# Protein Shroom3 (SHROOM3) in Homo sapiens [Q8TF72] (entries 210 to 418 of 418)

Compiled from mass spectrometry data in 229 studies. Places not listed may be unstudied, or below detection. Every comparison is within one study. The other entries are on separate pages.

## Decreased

human HFF-1 foreskin fibroblasts | HCMV infection (72 h) vs mock, in wild-type cells | 2.4-fold (n=4)
human HFF-1 foreskin fibroblasts | HCMV infection (48 h) vs mock, in ZAP knockout cells | 3.1-fold (n=4)
human HFFF-TERT telomerase-immortalised foreskin fibroblasts | MVA infection with cytosine arabinoside (18 h) vs mock-infected | 1.6-fold (n=2)
human Huh7 cells | 10 µM DUBTAC A1 (48 h) vs DMSO | 2-fold (n=3)
proliferative early-passage human IMR90 lung fibroblasts | DMAG-17 (3 days) vs untreated | 1.5-fold (n=3)
proliferative early-passage human IMR90 lung fibroblasts | serum starvation (0.01% FBS, 1 day) vs complete medium | 3.6-fold (n=3)
proliferative early-passage human IMR90 lung fibroblasts | hydrogen peroxide (2 h, lysed 24 h later) vs untreated | 1.6-fold (n=3)
H9 human embryonic stem cells differentiating into induced neurons by NGN2 induction | day 8 vs day 0 of neuronal differentiation | 2-fold (n=2)
H9 human embryonic stem cells differentiating into induced neurons by NGN2 induction | day 10 vs day 0 of neuronal differentiation | 2.7-fold (n=2)
H9 human embryonic stem cells differentiating into induced neurons by NGN2 induction | day 12 vs day 0 of neuronal differentiation | 3.3-fold (n=2)
human iPSC-derived cells carrying doxycycline-inducible NGN2, cultured feeder-free | day 7 of neuronal induction vs undifferentiated iPSCs | 3.7-fold (n=3)
human iPSC-derived cells carrying doxycycline-inducible NGN2, cultured feeder-free | day 14 of neuronal induction vs undifferentiated iPSCs | 3.4-fold (n=3)
small extracellular vesicles from the supernatant of human iPSC-derived astrocytes | JC polyomavirus infection (day 14) vs mock infection | 2-fold (n=4)
small extracellular vesicles from the supernatant of human iPSC-derived astrocytes | JC polyomavirus infection (day 28) vs mock infection | 1.8-fold (n=4)
human induced pluripotent stem cells differentiated into keratinocytes in culture | passage 0 vs day 17 of differentiation | 1.9-fold (n=5)
human iPSC-derived microglia-like cells | 1000 nM PTN vs untreated | 4.4-fold (n=4)
human KOLF2.1J iPSCs differentiated into neurons in culture | day 3 of neuronal differentiation vs undifferentiated iPSCs | 6.1-fold (n=5)
human KOLF2.1J iPSCs differentiated into neurons in culture | day 14 of neuronal differentiation vs undifferentiated iPSCs | quantified only in day 0 (n=5)
human Ff-I01 iPSCs differentiated into hepatocyte-like cells in 2D culture | day 4 of differentiation vs day 0 iPSCs | 2.4-fold (n=2)
human Ff-I01 iPSCs differentiated into hepatocyte-like cells in 2D culture | day 9 of differentiation vs day 0 iPSCs | 1.7-fold (n=3)
human Ff-I01 iPSCs differentiated into hepatocyte-like cells in 2D culture | day 11 of differentiation vs day 0 iPSCs | 1.9-fold (n=3)
human Ff-I01 iPSCs differentiated into hepatocyte-like cells in 2D culture | day 13 of differentiation vs day 0 iPSCs | 1.7-fold (n=3)
human LNCaP cells | compound T (48 h) vs DMSO | 1.7-fold (n=3)
early-stage non-small cell lung cancer tumours | squamous cell carcinoma vs adenocarcinoma | 1.4-fold (n=32)
laser-microdissected cells from FFPE lymph node tissue of a patient with composite lymphoma | classical Hodgkin lymphoma cells vs small lymphocytic lymphoma cells | 2.6-fold (n=4, technical repeats)
human MCF7 breast cancer cells | STARD7 shRNA knockdown vs control shRNA | 1.6-fold (n=3)
human MCF7 breast cancer cells | long-term estrogen-deprived (LTED) vs parental, both serum-starved and unstimulated | 2.5-fold (n=3)
human MCF7 breast cancer cells | long-term estrogen-deprived (LTED) cells in their own estrogen-free medium vs parental cells in normal medium | 1.7-fold (n=3)
human MCF7 breast cancer cells | long-term estrogen deprivation vs parental regular medium | 1.6-fold (n=3)
human MDA-MB-231 breast cancer cells | BMH-21 (18 h) vs untreated | 1.6-fold (n=5)
human MM1.S multiple myeloma cells | dexamethasone plus spironolactone 10 µM vs solvent control | 1.6-fold (n=4)
human NCI-H1944 lung adenocarcinoma cells | IFN-γ (24 h) vs no IFN-γ, both with negative control siRNA | 1.4-fold (n=3)
human NCI-H1944 lung adenocarcinoma cells | IFN-γ (48 h) vs no IFN-γ, both with negative control siRNA | 1.9-fold (n=3)
human NCI-H1944 lung adenocarcinoma cells | IFN-γ (24 h) vs no IFN-γ, both with PTP4A1 siRNA | 1.5-fold (n=3)
human NCI-H1944 lung adenocarcinoma cells | IFN-γ (48 h) vs no IFN-γ, both with PTP4A1 siRNA | 1.6-fold (n=3)
pancreatic cells differentiated in vitro from human embryonic stem cell line HUES8 | day 59 duct-like organoids vs day 13 pancreatic progenitors | 2.2-fold (n=3)
human PaTu-8988T pancreatic cancer cells | 5 uM brequinar (24 h) vs DMSO | 1.5-fold (n=3)
human ReNcell neural stem cells differentiated into neurons | day 18 vs day 0 of neuronal induction, 2D culture | 1.3-fold (n=2)
human SW620 colorectal adenocarcinoma cells vs human SW480 colorectal adenocarcinoma cells | SW620 vs SW480 cells | 1.9-fold (n=3)

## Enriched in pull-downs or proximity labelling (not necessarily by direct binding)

anti-FLAG pull-downs from human 293GP cells | FLAG-RSK3 pull-down vs empty FLAG vector pull-down | quantified only in FLAG-RSK3 (n=3)
streptavidin BioID pull-downs from human HEK293 T-REx Flp-In cells | METTL3-BirA* (C-terminal) pull-down vs BirA* alone | quantified only in METTL3 C-term (n=4)
streptavidin BioID pull-downs from human HEK293 T-REx Flp-In cells | METTL3-BirA* (C-terminal) pull-down vs NLS-BirA* | quantified only in METTL3 C-term (n=4)
streptavidin BioID pull-downs from human HEK293 T-REx Flp-In cells | BirA*-METTL3 (N-terminal) pull-down vs BirA* alone | quantified only in METTL3 N-term (n=4)
streptavidin BioID pull-downs from human HEK293 T-REx Flp-In cells | BirA*-METTL3 (N-terminal) pull-down vs NLS-BirA* | quantified only in METTL3 N-term (n=4)
streptavidin pull-downs from human Hep3B hepatocellular carcinoma cells expressing doxycycline-induced BirA-tagged proteins | BirA-alpha-catenin pull-down vs BirA empty vector | quantified only in BirA-CTNNA1 (n=4)
anti-AAK1 immunoprecipitates from human hTERT RPE1 cells | anti-AAK1 IP from wild-type vs AAK1 knockout cells | 7.6-fold (n=4)
immunoprecipitates from human induced pluripotent stem cells | anti-G9a pull-down vs control IgG pull-down | 2.5-fold (n=3, technical repeats)
streptavidin pull-downs from human RPMI8226 cells expressing TurboID-CSN5 | TurboID-CSN5 with biotin vs without biotin | quantified only in biotin (n=3)
anti-FLAG pull-downs from human SW620 colon cancer cells | Flag-Tet2CD pull-down vs empty vector pull-down | quantified only in SW620 Tet2CD (n=3, technical repeats)
immunoprecipitates from human U2OS cells | MCL1 pull-down vs control IgG, in control siRNA cells | quantified only in MCL1 IP, control siRNA (n=3)
immunoprecipitates from human U2OS cells | MCL1 pull-down vs control IgG, in HUWE1 siRNA cells | quantified only in MCL1 IP, HUWE1 knockdown (n=3)

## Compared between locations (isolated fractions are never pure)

Homo sapiens | foreskin fibroblasts vs H9 embryonic stem cells | 1.5-fold higher (n=3)
Homo sapiens | foreskin fibroblasts vs HS980 embryonic stem cells | 2.4-fold higher (n=3)
laser-microdissected formalin-fixed paraffin-embedded lung sections from people with idiopathic pulmonary fibrosis | blood vessels vs alveoli | 2.4-fold higher (n=3)
human neural stem cells | nucleus vs cytosol | 2.6-fold higher (n=4)

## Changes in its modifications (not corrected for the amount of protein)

S1021 phosphorylation (Q8TF72): human NCI-H358 lung cancer cells | MRTX1257 (72 h) vs DMSO | 1.4-fold higher (n=4)
S1021 phosphorylation (Q8TF72): differentiated human SGBS adipocytes at day 12 | 2 µM rosiglitazone vs solvent control | quantified only in solvent (n=4)
S1021 phosphorylation (Q8TF72): human SW837 colorectal cancer cells | MRTX1257 (72 h) vs DMSO | 1.4-fold lower (n=4)
S1100 phosphorylation (Q8TF72): human DLD-1 cells | 10% serum (10 min) vs untreated | 2.3-fold higher (n=4)
S1100 phosphorylation (Q8TF72): human ML-1 cells | 10% serum (10 min) vs untreated | 2.9-fold higher (n=4)
S1118 phosphorylation (Q8TF72): human DLD-1 cells | 10% serum (10 min) vs untreated | 47-fold higher (n=4)
S1118 phosphorylation (Q8TF72): human HaCaT cells | 10% serum (10 min) vs untreated | 42-fold higher (n=4)
S1118 phosphorylation (Q8TF72): human ML-1 cells | 10% serum (10 min) vs untreated | 5.2-fold higher (n=4)
S1137 phosphorylation (Q8TF72): human cardiac myocytes (HCM) in culture | 10% serum (10 min) vs untreated | 5.1-fold lower (n=4)
S1173 phosphorylation (Q8TF72): human D425 medulloblastoma cells | bFGF (50 ng/ml, 5 min) vs PBS, both with DMSO pretreatment | 2.1-fold higher (n=3)
S1173 phosphorylation (Q8TF72): human D425 medulloblastoma cells | bFGF (50 ng/ml, 5 min) vs PBS, both with Prostetin pretreatment | 2-fold higher (n=3)
S1173 phosphorylation (Q8TF72): human pluripotent stem cells differentiating into cerebral organoids | 4 days vs 0 min of differentiation | 2.6-fold higher (n=4)
S1173 phosphorylation (Q8TF72): human pluripotent stem cells differentiating into cerebral organoids | 8 days vs 0 min of differentiation | 4.2-fold higher (n=4)
S1173 phosphorylation (Q8TF72): human SW837 colorectal cancer cells | MRTX1257 (24 h) vs DMSO | 1.4-fold lower (n=4)
S1219 phosphorylation (Q8TF72): human DLD-1 cells | 10% serum (10 min) vs untreated | 2.6-fold higher (n=4)
S1219 phosphorylation (Q8TF72): human ML-1 cells | 10% serum (10 min) vs untreated | 2.6-fold higher (n=4)
S1219 phosphorylation (Q8TF72): human SW837 colorectal cancer cells | MRTX1257 (72 h) vs DMSO | 1.4-fold lower (n=4)
S1221 phosphorylation (Q8TF72): human cardiac myocytes (HCM) in culture | 10% serum (10 min) vs untreated | 4-fold lower (n=4)
S1221 phosphorylation (Q8TF72): human ML-1 cells | 10% serum (10 min) vs untreated | 2.9-fold lower (n=4)
S1221 phosphorylation (Q8TF72): human PANC-1 pancreatic carcinoma cells | vvDD-IL2 vaccinia virus infection vs mock | 1.6-fold lower (n=4)
S1221 phosphorylation (Q8TF72): human retinal pigment epithelial cells | USP7 inhibitor (4 h) vs untreated | 1.5-fold higher (n=2)
S1221 phosphorylation (Q8TF72): human RPE-1 retinal pigment epithelial cells | kinase-dead DYRK1A(K188R)-SFB vs wild-type DYRK1A-SFB overexpression | 1.4-fold lower (n=4)
S1221 phosphorylation (Q8TF72): human pluripotent stem cells differentiating into cerebral organoids | 4 days vs 0 min of differentiation | 2.1-fold higher (n=4)
S1221 phosphorylation (Q8TF72): human pluripotent stem cells differentiating into cerebral organoids | 8 days vs 0 min of differentiation | 2.7-fold higher (n=4)
S1221 phosphorylation (Q8TF72): human SW-480 colorectal adenocarcinoma cells | LB-100 (4 µM, 12 h) vs untreated | 1.9-fold lower (n=4)
S1221 phosphorylation (Q8TF72): human SW837 colorectal cancer cells | MRTX1257 (72 h) vs DMSO | 1.4-fold lower (n=4)
S1221 phosphorylation (Q8TF72): human U251 glioblastoma cells | 10 µM ALGERNON (72 h) vs untreated | 1.8-fold lower (n=4)
S1229 phosphorylation (Q8TF72): human DLD-1 cells | 10% serum (10 min) vs untreated | 3.7-fold higher (n=4)
S1242 phosphorylation (Q8TF72): human pluripotent stem cells differentiating into cerebral organoids | 4 days vs 0 min of differentiation | 2-fold higher (n=4)
S1242 phosphorylation (Q8TF72): human pluripotent stem cells differentiating into cerebral organoids | 8 days vs 0 min of differentiation | 2.2-fold higher (n=4)
S1242 phosphorylation (Q8TF72): human SW837 colorectal cancer cells | MRTX1257 (24 h) vs DMSO | 1.4-fold lower (n=4)
S1275 phosphorylation (Q8TF72): human BT-474 cells | 10% serum (10 min) vs untreated | 4.4-fold higher (n=4)
S1275 phosphorylation (Q8TF72): human DLD-1 cells | 10% serum (10 min) vs untreated | 3.8-fold higher (n=4)
S1279 phosphorylation (Q8TF72): human D425 medulloblastoma cells | bFGF (50 ng/ml, 5 min) vs PBS, both with DMSO pretreatment | 2.3-fold higher (n=3)
S1279 phosphorylation (Q8TF72): human D425 medulloblastoma cells | bFGF (50 ng/ml, 5 min) vs PBS, both with Prostetin pretreatment | 2.4-fold higher (n=3)
S1279 phosphorylation (Q8TF72): human NCI-H358 lung cancer cells | MRTX1257 (24 h) vs DMSO | 2-fold lower (n=4)
S1281 phosphorylation (Q8TF72): human SW837 colorectal cancer cells | MRTX1257 (24 h) vs DMSO | 2-fold lower (n=4)
S1421 phosphorylation (Q8TF72): human BT-474 cells | 10% serum (10 min) vs untreated | 2.8-fold higher (n=4)
S1421 phosphorylation (Q8TF72): human DLD-1 cells | 10% serum (10 min) vs untreated | 4.8-fold higher (n=4)
S1421 phosphorylation (Q8TF72): human ML-1 cells | 10% serum (10 min) vs untreated | 28-fold higher (n=4)
S1441 phosphorylation (Q8TF72): human DLD-1 cells | 10% serum (10 min) vs untreated | 1.8-fold higher (n=4)
S1441 phosphorylation (Q8TF72): human SW-480 colorectal adenocarcinoma cells | LB-100 (4 µM, 12 h) vs untreated | 1.7-fold higher (n=4)
S1462 phosphorylation (Q8TF72): human BT-474 cells | 10% serum (10 min) vs untreated | 2.3-fold lower (n=4)
S1462 phosphorylation (Q8TF72): human DLD-1 cells | 10% serum (10 min) vs untreated | 36-fold lower (n=4)
S1480 phosphorylation (Q8TF72): human BT-474 cells | 10% serum (10 min) vs untreated | 35-fold higher (n=4)
S1486 phosphorylation (Q8TF72): human DLD-1 cells | 10% serum (10 min) vs untreated | 2.2-fold lower (n=4)
S1497 phosphorylation (Q8TF72): human NCI-H358 lung cancer cells | MRTX1257 (24 h) vs DMSO | 1.8-fold higher (n=4)
S1497 phosphorylation (Q8TF72): human NCI-H358 lung cancer cells | MRTX1257 (72 h) vs DMSO | 1.6-fold higher (n=4)
S1497 phosphorylation (Q8TF72): human SW837 colorectal cancer cells | MRTX1257 (24 h) vs DMSO | 1.3-fold higher (n=4)
S1656 phosphorylation (Q8TF72): human OVCAR-8 ovarian cancer cells | brigatinib (2.5 µM, 24 h) vs untreated | 1.7-fold higher (n=3)
S1656 phosphorylation (Q8TF72): human SW-480 colorectal adenocarcinoma cells | LB-100 (4 µM, 12 h) vs untreated | 2.2-fold higher (n=4)
S1662 phosphorylation (Q8TF72): human NCI-H358 lung cancer cells | MRTX1257 (72 h) vs DMSO | 1.3-fold higher (n=4)
S1725 phosphorylation (Q8TF72): human retinal pigment epithelial cells | USP7 inhibitor (2 h) vs untreated | 1.5-fold lower (n=3)
S213 phosphorylation (Q8TF72): human BT-474 cells | 10% serum (10 min) vs untreated | 1.6-fold lower (n=4)
S213 phosphorylation (Q8TF72): human DLD-1 cells | 10% serum (10 min) vs untreated | 2-fold lower (n=4)
S242 phosphorylation (Q8TF72): human cardiac myocytes (HCM) in culture | 10% serum (10 min) vs untreated | 2-fold higher (n=4)
S242 phosphorylation (Q8TF72): human DLD-1 cells | 10% serum (10 min) vs untreated | 1.7-fold higher (n=4)
S242 phosphorylation (Q8TF72): human HaCaT cells | 10% serum (10 min) vs untreated | 2.1-fold higher (n=4)
S242 phosphorylation (Q8TF72): human HCT116 cells | Salmonella infection (2 h) vs uninfected | 1.6-fold higher (n=3)
S242 phosphorylation (Q8TF72): human OVCAR5 ovarian cancer cells | cisplatin for 24 h vs untreated, V5-CT45 cells | 2.1-fold lower (n=4)
S285 phosphorylation (Q8TF72): human D425 medulloblastoma cells | bFGF (50 ng/ml, 5 min) vs PBS, both with DMSO pretreatment | 1.6-fold higher (n=3)
S285 phosphorylation (Q8TF72): human D425 medulloblastoma cells | bFGF (50 ng/ml, 5 min) vs PBS, both with Prostetin pretreatment | 1.6-fold higher (n=3)
S285 phosphorylation (Q8TF72): human NCI-H358 lung cancer cells | MRTX1257 (72 h) vs DMSO | 1.6-fold higher (n=4)
S285 phosphorylation (Q8TF72): human RPE-1 retinal pigment epithelial cells | DYRK1A(WT)-SFB overexpression vs parental | 1.4-fold lower (n=4)
S285 phosphorylation (Q8TF72): human pluripotent stem cells differentiating into cerebral organoids | 4 days vs 0 min of differentiation | 5-fold higher (n=4)
S285 phosphorylation (Q8TF72): human pluripotent stem cells differentiating into cerebral organoids | 8 days vs 0 min of differentiation | 7.9-fold higher (n=4)
S391 phosphorylation (Q8TF72): human BT-474 cells | 10% serum (10 min) vs untreated | 2.8-fold lower (n=4)
S391 phosphorylation (Q8TF72): human ML-1 cells | 10% serum (10 min) vs untreated | 3.2-fold higher (n=4)
S402 phosphorylation (Q8TF72): human ML-1 cells | 10% serum (10 min) vs untreated | 100-fold higher (n=4)
S403 phosphorylation (Q8TF72): human D425 medulloblastoma cells | bFGF (50 ng/ml, 5 min) vs PBS, both with DMSO pretreatment | 2.9-fold higher (n=3)
S403 phosphorylation (Q8TF72): human D425 medulloblastoma cells | bFGF (50 ng/ml, 5 min) vs PBS, both with Prostetin pretreatment | 2.8-fold higher (n=3)
S403 phosphorylation (Q8TF72): human DLD-1 cells | 10% serum (10 min) vs untreated | 5.2-fold higher (n=4)
S403 phosphorylation (Q8TF72): human HaCaT cells | 10% serum (10 min) vs untreated | 24-fold higher (n=4)
S403 phosphorylation (Q8TF72): human ML-1 cells | 10% serum (10 min) vs untreated | 3.2-fold higher (n=4)
S406 phosphorylation (Q8TF72): human DLD-1 cells | 10% serum (10 min) vs untreated | 7.6-fold lower (n=4)
S419 phosphorylation (Q8TF72): human DLD-1 cells | 10% serum (10 min) vs untreated | 2.9-fold higher (n=4)
S419 phosphorylation (Q8TF72): human ML-1 cells | 10% serum (10 min) vs untreated | 9.8-fold higher (n=4)
S425 phosphorylation (Q8TF72): human DLD-1 cells | 10% serum (10 min) vs untreated | 26-fold higher (n=4)
S439 phosphorylation (Q8TF72): human HaCaT cells | 10% serum (10 min) vs untreated | 3.6-fold lower (n=4)
S439 phosphorylation (Q8TF72): human pluripotent stem cells differentiating into cerebral organoids | 4 days vs 0 min of differentiation | 2.3-fold higher (n=4)
S439 phosphorylation (Q8TF72): human pluripotent stem cells differentiating into cerebral organoids | 8 days vs 0 min of differentiation | 2.7-fold higher (n=4)
S439 phosphorylation (Q8TF72): human SW-480 colorectal adenocarcinoma cells | LB-100 (4 µM, 12 h) vs untreated | 1.7-fold lower (n=4)
S439 and/or S443 phosphorylation (Q8TF72): differentiated human SGBS adipocytes at day 12 | 2 µM rosiglitazone vs solvent control | 2.4-fold lower (n=4)
S443 phosphorylation (Q8TF72): human HaCaT cells | 10% serum (10 min) vs untreated | 3.6-fold lower (n=4)
S443 phosphorylation (Q8TF72): human foreskin fibroblast HFF-1 cells | monkeypox virus infection (12 h) vs mock | 2.7-fold lower (n=5)
S443 phosphorylation (Q8TF72): human SW-480 colorectal adenocarcinoma cells | LB-100 (4 µM, 12 h) vs untreated | 1.6-fold lower (n=4)
S443 phosphorylation (Q8TF72): human SW837 colorectal cancer cells | MRTX1257 (72 h) vs DMSO | 1.9-fold higher (n=4)
S540 phosphorylation (Q8TF72): human BT-474 cells | 10% serum (10 min) vs untreated | 5.2-fold higher (n=4)
S540 phosphorylation (Q8TF72): human DLD-1 cells | 10% serum (10 min) vs untreated | 14-fold higher (n=4)
S540 phosphorylation (Q8TF72): human HaCaT cells | 10% serum (10 min) vs untreated | 4.6-fold higher (n=4)
S540 phosphorylation (Q8TF72): human ML-1 cells | 10% serum (10 min) vs untreated | 5.7-fold higher (n=4)
S652 phosphorylation (Q8TF72): human ML-1 cells | 10% serum (10 min) vs untreated | 2.8-fold higher (n=4)
S660 phosphorylation (Q8TF72): human DLD-1 cells | 10% serum (10 min) vs untreated | 7.2-fold lower (n=4)
S663 phosphorylation (Q8TF72): human iPSC-derived alveolar epithelial type 2 cells carrying doxycycline-inducible KRAS G12D | doxycycline-induced KRAS G12D vs vehicle | 1.3-fold lower (n=4)
S664 phosphorylation (Q8TF72): human RPE-1 retinal pigment epithelial cells | DYRK1A(WT)-SFB overexpression vs parental | 1.7-fold lower (n=4)
S664 phosphorylation (Q8TF72): human pluripotent stem cells differentiating into cerebral organoids | 8 days vs 0 min of differentiation | 1.5-fold higher (n=4)
S676 phosphorylation (Q8TF72): human RPE-1 retinal pigment epithelial cells | kinase-dead DYRK1A(K188R)-SFB vs wild-type DYRK1A-SFB overexpression | 1.6-fold lower (n=4)
S677 phosphorylation (Q8TF72): human RPE-1 retinal pigment epithelial cells | kinase-dead DYRK1A(K188R)-SFB vs wild-type DYRK1A-SFB overexpression | 1.5-fold lower (n=4)
S755 phosphorylation (Q8TF72): human DLD-1 cells | 10% serum (10 min) vs untreated | 1.9-fold lower (n=4)
S755 phosphorylation (Q8TF72): human ML-1 cells | 10% serum (10 min) vs untreated | 68-fold higher (n=4)
S765 phosphorylation (Q8TF72): human ML-1 cells | 10% serum (10 min) vs untreated | 11-fold higher (n=4)
S799 phosphorylation (Q8TF72): human DLD-1 cells | 10% serum (10 min) vs untreated | 34-fold higher (n=4)
S799 phosphorylation (Q8TF72): human HaCaT cells | 10% serum (10 min) vs untreated | 8.4-fold higher (n=4)
S799 phosphorylation (Q8TF72): human MIA PaCa-2 cells | 10% serum (10 min) vs untreated | 87-fold higher (n=4)
S799 phosphorylation (Q8TF72): human ML-1 cells | 10% serum (10 min) vs untreated | 27-fold higher (n=4)
S816 phosphorylation (Q8TF72): human BT-474 cells | 10% serum (10 min) vs untreated | 1.8-fold higher (n=4)
S816 phosphorylation (Q8TF72): human D425 medulloblastoma cells | bFGF (50 ng/ml, 5 min) vs PBS, both with DMSO pretreatment | 2.5-fold higher (n=3)
S816 phosphorylation (Q8TF72): human D425 medulloblastoma cells | bFGF (50 ng/ml, 5 min) vs PBS, both with Prostetin pretreatment | 2.9-fold higher (n=3)
S816 phosphorylation (Q8TF72): human DLD-1 cells | 10% serum (10 min) vs untreated | 2.9-fold higher (n=4)
S816 phosphorylation (Q8TF72): human NCI-H358 lung cancer cells | MRTX1257 (24 h) vs DMSO | 1.6-fold lower (n=4)
S816 phosphorylation (Q8TF72): human foreskin fibroblast HFF-1 cells | monkeypox virus infection (12 h) vs mock | 2.8-fold higher (n=5)
S816 phosphorylation (Q8TF72): human foreskin fibroblast HFF-1 cells | monkeypox virus infection (24 h) vs mock | 4-fold higher (n=5)
S816 phosphorylation (Q8TF72): human ML-1 cells | 10% serum (10 min) vs untreated | 2.1-fold higher (n=4)
S816 phosphorylation (Q8TF72): human SW837 colorectal cancer cells | MRTX1257 (24 h) vs DMSO | 1.6-fold lower (n=4)
S816 and/or S819 phosphorylation (Q8TF72): human OVCAR5 ovarian cancer cells | cisplatin for 24 h vs untreated, V5 control cells | quantified only in V5 cisplatin 24h (n=4)
S816 and/or S819 phosphorylation (Q8TF72): human OVCAR5 ovarian cancer cells | cisplatin for 24 h vs untreated, V5-CT45 cells | quantified only in CT45 cisplatin 24h (n=4)
S819 phosphorylation (Q8TF72): human foreskin fibroblast HFF-1 cells | monkeypox virus infection (12 h) vs mock | 2.1-fold higher (n=5)
S819 phosphorylation (Q8TF72): human foreskin fibroblast HFF-1 cells | monkeypox virus infection (24 h) vs mock | 3.2-fold higher (n=5)
S835 phosphorylation (Q8TF72): human DLD-1 cells | 10% serum (10 min) vs untreated | 22-fold higher (n=4)
S835 phosphorylation (Q8TF72): human ML-1 cells | 10% serum (10 min) vs untreated | 22-fold higher (n=4)
S910 phosphorylation (Q8TF72): human BT20 breast cancer cells | FGF7 (8 min) vs untreated | 4.4-fold lower (n=2)
S910 phosphorylation (Q8TF72): human cardiac myocytes (HCM) in culture | 10% serum (10 min) vs untreated | 3-fold lower (n=4)
S910 phosphorylation (Q8TF72): human H1944 lung adenocarcinoma cells grown after hormone deprivation | hydrocortisone (2.75 µM, 48 h) vs vehicle | 4.4-fold higher (n=3)
S910 phosphorylation (Q8TF72): human NCI-H358 lung cancer cells | MRTX1257 (24 h) vs DMSO | 1.3-fold higher (n=4)
S910 phosphorylation (Q8TF72): human NCI-H358 lung cancer cells | MRTX1257 (72 h) vs DMSO | 1.5-fold higher (n=4)
S910 phosphorylation (Q8TF72): human foreskin fibroblast HFF-1 cells | monkeypox virus infection (24 h) vs mock | 1.6-fold lower (n=5)
S910 phosphorylation (Q8TF72): human JMSU1 bladder cancer cells | erdafitinib-resistant vs parental | 6.8-fold lower (n=3)
S910 phosphorylation (Q8TF72): human MCF7 breast cancer cells | long-term estrogen-deprived (LTED) vs parental, both serum-starved and unstimulated | 2.7-fold lower (n=3)
S910 phosphorylation (Q8TF72): human MM.1S multiple myeloma cells | 18 nM carfilzomib (24 h) vs DMSO | 4.6-fold lower (n=3)
S910 phosphorylation (Q8TF72): human retinal pigment epithelial cells | okadaic acid vs untreated | 1.4-fold lower (n=3)
S910 phosphorylation (Q8TF72): human RPE-1 retinal pigment epithelial cells | kinase-dead DYRK1A(K188R)-SFB vs wild-type DYRK1A-SFB overexpression | 1.7-fold lower (n=4)
S910 phosphorylation (Q8TF72): human pluripotent stem cells differentiating into cerebral organoids | 4 days vs 0 min of differentiation | 1.7-fold higher (n=4)
S910 phosphorylation (Q8TF72): human pluripotent stem cells differentiating into cerebral organoids | 8 days vs 0 min of differentiation | 2.1-fold higher (n=4)
S910 and/or S913 phosphorylation (Q8TF72): human 59M ovarian cancer cells | CT45 siRNA vs control siRNA, untreated | 2.5-fold higher (n=4)
S913 phosphorylation (Q8TF72): human BT-474 cells | 10% serum (10 min) vs untreated | 1.9-fold higher (n=4)
S913 phosphorylation (Q8TF72): human cardiac myocytes (HCM) in culture | 10% serum (10 min) vs untreated | 2.1-fold higher (n=4)
S913 phosphorylation (Q8TF72): human DLD-1 cells | 10% serum (10 min) vs untreated | 2.1-fold higher (n=4)
S913 phosphorylation (Q8TF72): human ML-1 cells | 10% serum (10 min) vs untreated | 1.7-fold higher (n=4)
S913 phosphorylation (Q8TF72): human SW837 colorectal cancer cells | MRTX1257 (72 h) vs DMSO | 1.8-fold higher (n=4)
S963 phosphorylation (Q8TF72): human BT-474 cells | 10% serum (10 min) vs untreated | 4.6-fold higher (n=4)
S963 phosphorylation (Q8TF72): human HaCaT cells | 10% serum (10 min) vs untreated | 5.3-fold higher (n=4)
S963 phosphorylation (Q8TF72): human foreskin fibroblast HFF-1 cells | monkeypox virus infection (12 h) vs mock | 1.9-fold higher (n=5)
S963 phosphorylation (Q8TF72): human ML-1 cells | 10% serum (10 min) vs untreated | 4.9-fold higher (n=4)
S970 phosphorylation (Q8TF72): human foreskin fibroblast HFF-1 cells | monkeypox virus infection (12 h) vs mock | 1.9-fold higher (n=5)
S987 phosphorylation (Q8TF72): human ML-1 cells | 10% serum (10 min) vs untreated | 3.7-fold higher (n=4)
T1012 phosphorylation (Q8TF72): human MIA PaCa-2 pancreatic cancer cells | MRTX1257 (24 h) vs DMSO | 1.3-fold lower (n=4)
T1352 phosphorylation (Q8TF72): human DLD-1 cells | 10% serum (10 min) vs untreated | 4-fold higher (n=4)
T1352 phosphorylation (Q8TF72): human ML-1 cells | 10% serum (10 min) vs untreated | 15-fold higher (n=4)
T1481 phosphorylation (Q8TF72): human DLD-1 cells | 10% serum (10 min) vs untreated | 2.6-fold lower (n=4)
T434 and/or S443 phosphorylation (Q8TF72): human OVCAR-8 ovarian cancer cells | brigatinib (2.5 µM, 24 h) vs untreated | 2.4-fold higher (n=3)
T576 phosphorylation (Q8TF72): human RPE1 epithelial cells | DYRK1B-SFB overexpression (doxycycline, 36 h) vs DYRK1B control line | 1.3-fold lower (n=2)
T576 and/or S582 phosphorylation (Q8TF72): human foreskin fibroblast HFF-1 cells | monkeypox virus infection (24 h) vs mock | 2.9-fold lower (n=5)
T820 phosphorylation (Q8TF72): human RPE-1 retinal pigment epithelial cells | kinase-dead DYRK1A(K188R)-SFB vs wild-type DYRK1A-SFB overexpression | 1.4-fold lower (n=4)
Y1504 phosphorylation (Q8TF72): human pluripotent stem cells differentiating into cerebral organoids | 8 days vs 0 min of differentiation | 1.7-fold higher (n=4)